== Mycolicibacterium smegmatis MSMEG_0424, Hsp20/alpha crystallin family protein ==

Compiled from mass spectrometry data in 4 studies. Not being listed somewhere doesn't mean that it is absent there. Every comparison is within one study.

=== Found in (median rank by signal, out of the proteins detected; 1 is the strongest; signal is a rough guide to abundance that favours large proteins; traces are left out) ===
  cultured cells [rank 480 of 3600 (3 studies, 400 to 1000)]

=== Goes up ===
  Mycolicibacterium smegmatis mc2155 wild-type cultures; zinc-limited vs zinc-replete medium: 25-fold (n=3)
  Mycolicibacterium smegmatis MC2 155 cultures grown in 7H9 medium; heat shock 45 °C for 3 h vs 37 °C, wild type: 58-fold (n=3)

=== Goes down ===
  Mycolicibacterium smegmatis mc2155 altRP operon deletion mutant cultures vs Mycolicibacterium smegmatis mc2155 wild-type cultures; ΔaltRP mutant vs wild type, both zinc-limited: 6.1-fold (n=3)
  Mycolicibacterium smegmatis wild-type cells grown to mid-log phase in 7H9 medium; riboflavin supplementation vs none: 2.7-fold (n=3)
  ribosomes purified by sucrose cushion from Mycolicibacterium smegmatis mc2155 cultured in Sauton's medium without zinc supplementation; ΔaltRP deletion vs ΔaltRP complemented with the altRP operon, zinc-limited: 5.4-fold (n=5)